== PSPTO_2677, Oxidoreductase, short chain dehydrogenase/reductase family, Pseudomonas syringae ==

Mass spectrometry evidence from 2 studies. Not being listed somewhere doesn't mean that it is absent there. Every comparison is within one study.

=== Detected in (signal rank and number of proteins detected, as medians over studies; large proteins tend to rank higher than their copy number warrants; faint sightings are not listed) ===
cultured cells	rank 1600 of 3100 (1 study)
leaf (Arabidopsis thaliana with Pseudomonas syringae)	rank 2300 of 5400 (1 study)

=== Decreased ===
evolved strains after long-term serial passaging vs ancestral strain [Pseudomonas syringae pv. tomato DC3000 cells grown in KB medium]: 2.4-fold (n=3)